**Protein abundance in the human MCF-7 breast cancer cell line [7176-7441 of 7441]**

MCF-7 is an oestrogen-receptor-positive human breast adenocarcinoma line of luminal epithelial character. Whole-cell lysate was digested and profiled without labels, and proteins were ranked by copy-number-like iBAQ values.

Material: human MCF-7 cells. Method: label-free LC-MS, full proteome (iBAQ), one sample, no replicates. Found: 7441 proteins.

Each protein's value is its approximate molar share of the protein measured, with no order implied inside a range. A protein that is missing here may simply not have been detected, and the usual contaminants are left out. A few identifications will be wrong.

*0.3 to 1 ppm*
  ABCC4 [O15439]
  ADCY7 [P51828]
  ALMS1 [Q8TCU4]
  ANKRD44 [Q8N8A2]
  AP5B1 [Q2VPB7]
  APBA3 [O96018]
  APOE [P02649]
  ARID3B [Q8IVW6]
  ASAP2 [O43150]
  ASB8 [Q9H765]
  ASH1L [Q9NR48]
  ATG14 [Q6ZNE5]
  AXIN1 [O15169]
  CDON [Q4KMG0]
  CEP135 [Q66GS9]
  CEP250 [Q9BV73]
  CEP295 [Q9C0D2]
  COL6A2 [P12110]
  CRACDL [Q6NV74]
  CRACR2A [Q9BSW2]
  CTDSPL [O15194]
  CYP2U1 [Q7Z449]
  DNMBP [Q6XZF7]
  DOCK11 [Q5JSL3]
  DTNA [Q9Y4J8]
  EHD3 [Q9NZN3]
  EMILIN2 [Q9BXX0]
  EVI5 [O60447]
  EXO1 [Q9UQ84]
  FANCE [Q9HB96]
  FASTK [Q14296]
  FBLN1 [P23142]
  FBXO31 [Q5XUX0]
  FES [P07332]
  FGD1 [P98174]
  FGD6 [Q6ZV73]
  FGFR1 [P11362]
  FRK [P42685]
  GPATCH2L [Q9NWQ4]
  GRIK2 [Q13002]
  HEXD [Q8WVB3]
  HGSNAT [Q68CP4]
  HPCAL4 [Q9UM19]
  KALRN [O60229]
  KAT2B [Q92831]
  KATNIP [O60303]
  KIF18A [Q8NI77]
  LRCH2 [Q5VUJ6]
  LY75 [O60449]
  MAPKBP1 [O60336]
  MCM10 [Q7L590]
  MED12L [Q86YW9]
  MTRF1L [Q9UGC7]
  MYB [P10242]
  NOCT [Q9UK39]
  PARP8 [Q8N3A8]
  PDE4B [Q07343]
  PENK [P01210]
  PHC1 [P78364]
  PHF20 [Q9BVI0]
  PIBF1 [Q8WXW3]
  PIP4K2B [P78356]
  PLD1 [Q13393]
  PRKD1 [Q15139]
  PSD4 [Q8NDX1]
  R3HDM2 [Q9Y2K5]
  RASSF5 [Q8WWW0]
  RASSF8 [Q8NHQ8]
  RELB [Q01201]
  RGS3 [P49796]
  RIN1 [Q13671]
  SERPINA12 [Q8IW75]
  SERPINB5 [P36952]
  SERPINB7 [O75635]
  SIK2 [Q9H0K1]
  SLC12A4 [Q9UP95]
  SLC2A14/SLC2A3 [Q8TDB8]
  SMC1B [Q8NDV3]
  SP100 [P23497]
  STK17B [O94768]
  SUCO [Q9UBS9]
  SYNE3 [Q6ZMZ3]
  TBC1D20 [Q96BZ9]
  TFPT [P0C1Z6]
  TMEM131L [A2VDJ0]
  TMEM135 [Q86UB9]
  TRIM5 [Q9C035]
  TROAP [Q12815]
  TSHZ1 [Q6ZSZ6]
  UNC93B1 [Q9H1C4]
  UNKL [Q9H9P5]
  VASH1 [Q7L8A9]
  WDR35 [Q9P2L0]
  WDR62 [O43379]
  ZBTB1 [Q9Y2K1]
  ZC3H3 [Q8IXZ2]
  ZGRF1 [Q86YA3]
  ZNF286B [P0CG31]
  ZNF292 [O60281]
  ZNF839 [A8K0R7]

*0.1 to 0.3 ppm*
  ABLIM2 [Q6H8Q1]
  ACTBL2 [Q562R1]
  ADCK2 [Q7Z695]
  ADGRA2 [Q96PE1]
  AEBP1 [Q8IUX7]
  AFF3 [P51826]
  ALG12 [Q9BV10]
  ANKS6 [Q68DC2]
  ARHGAP26 [Q9UNA1]
  ARHGAP32 [A7KAX9]
  ARHGEF40 [Q8TER5]
  ASXL1 [Q8IXJ9]
  ATAD3B [Q5T9A4]
  ATP8A1 [Q9Y2Q0]
  B3GNT2 [Q9NY97]
  BACH1 [O14867]
  BRD1 [O95696]
  CAMKK1 [Q8N5S9]
  CCDC138 [Q96M89]
  CENPC [Q03188]
  CEP152 [O94986]
  CEP290 [O15078]
  CES3 [Q6UWW8]
  CLSPN [Q9HAW4]
  CLTCL1 [P53675]
  CNNM2 [Q9H8M5]
  CNTLN [Q9NXG0]
  CRACD [Q6ZU35]
  CSGALNACT2 [Q8N6G5]
  DCAF12 [Q5T6F0]
  DDX60 [Q8IY21]
  DENND5A [Q6IQ26]
  DLG2 [Q15700]
  DSG3 [P32926]
  EDEM1 [Q92611]
  ETAA1 [Q9NY74]
  EURL [Q9NYK6]
  FAT1 [Q14517]
  FRMD3 [A2A2Y4]
  FUT11 [Q495W5]
  GANC [Q8TET4]
  GARRE1 [O15063]
  HSPA12A [O43301]
  IFNGR1 [P15260]
  ITGA11 [Q9UKX5]
  ITGA6 [P23229]
  ITGB7 [P26010]
  ITPRID2 [P28290]
  JADE1 [Q6IE81]
  KIF26B [Q2KJY2]
  KIRREL1 [Q96J84]
  KLHL9 [Q9P2J3]
  LILRB1 [Q8NHL6]
  LY9 [Q9HBG7]
  MAPK8IP1 [Q9UQF2]
  MARCHF7 [Q9H992]
  MBD1 [Q9UIS9]
  MCC [P23508]
  MCM3AP [O60318]
  MCM8 [Q9UJA3]
  MEGF8 [Q7Z7M0]
  MICB [Q29980]
  MORC4 [Q8TE76]
  MPDZ [O75970]
  MTCL1 [Q9Y4B5]
  MTSS1 [O43312]
  MYRIP [Q8NFW9]
  NEDD9 [Q14511]
  NFATC4 [Q14934]
  NR1D2 [Q14995]
  NYNRIN [Q9P2P1]
  OBSCN [Q5VST9]
  PARP10 [Q53GL7]
  PCDHA10 [Q9Y5I2]
  PCLO [Q9Y6V0]
  PEAK1 [Q9H792]
  PHIP [Q8WWQ0]
  PIK3CG [P48736]
  PIK3R3 [Q92569]
  PKN3 [Q6P5Z2]
  PKP1 [Q13835]
  PLEKHA2 [Q9HB19]
  POMGNT2 [Q8NAT1]
  PRDM2 [Q13029]
  PTPRE [P23469]
  RAPGEF2 [Q9Y4G8]
  RET [P07949]
  RIMBP2 [O15034]
  RINL [Q6ZS11]
  RLF [Q13129]
  RNF145 [Q96MT1]
  RSF1 [Q96T23]
  SAMSN1 [Q9NSI8]
  SARM1 [Q6SZW1]
  SASS6 [Q6UVJ0]
  SCLT1 [Q96NL6]
  SESN1 [Q9Y6P5]
  SHROOM3 [Q8TF72]
  SIGLEC6 [O43699]
  SLC25A42 [Q86VD7]
  SLC38A10 [Q9HBR0]
  SLIT1 [O75093]
  SLX4 [Q8IY92]
  SMURF1 [Q9HCE7]
  SOS2 [Q07890]
  SPRTN [Q9H040]
  STAT5A [P42229]
  STIL [Q15468]
  SZT2 [Q5T011]
  TBX3 [O15119]
  TCHP [Q9BT92]
  TCP11L1 [Q9NUJ3]
  TNS1 [Q9HBL0]
  TPST1 [O60507]
  TPST2 [O60704]
  TRAF3 [Q13114]
  TRIM14 [Q14142]
  TRIM8 [Q9BZR9]
  TSNARE1 [Q96NA8]
  TUT4 [Q5TAX3]
  UNC13C [Q8NB66]
  USP31 [Q70CQ4]
  USP35 [Q9P2H5]
  WWC2 [Q6AWC2]
  ZBTB39 [O15060]
  ZBTB44 [Q8NCP5]
  ZBTB48 [P10074]
  ZCCHC17 [Q9NP64]
  ZFHX4 [Q86UP3]
  ZNF106 [Q9H2Y7]
  ZNF28 [P17035]
  ZNF462 [Q96JM2]
  ZNF48 [Q96MX3]
  ZNF704 [Q6ZNC4]

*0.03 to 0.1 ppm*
  BAHCC1 [Q9P281]
  BCL11A [Q9H165]
  BICD1 [Q96G01]
  DAPK1 [P53355]
  DLC1 [Q96QB1]
  GAS6 [Q14393]
  HIVEP2 [P31629]
  KIF26A [Q9ULI4]
  KLHL20 [Q9Y2M5]
  L3MBTL3 [Q96JM7]
  LRRC28 [Q86X40]
  MAST1 [Q9Y2H9]
  MDM1 [Q8TC05]
  MLH3 [Q9UHC1]
  MTHFR [P42898]
  NCOA1 [Q15788]
  NIN [Q8N4C6]
  PDP2 [Q9P2J9]
  PIK3R5 [Q8WYR1]
  POMGNT1 [Q8WZA1]
  RESF1 [Q9HCM1]
  RIMS2 [Q9UQ26]
  RNF10 [Q8N5U6]
  SAMD4A [Q9UPU9]
  SCART1 [Q4G0T1]
  SEL1L3 [Q68CR1]
  SHPRH [Q149N8]
  SKI [P12755]
  TULP4 [Q9NRJ4]
  ZFP37 [Q9Y6Q3]
  ZNF614 [Q8N883]

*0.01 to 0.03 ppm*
  CELSR3 [Q9NYQ7]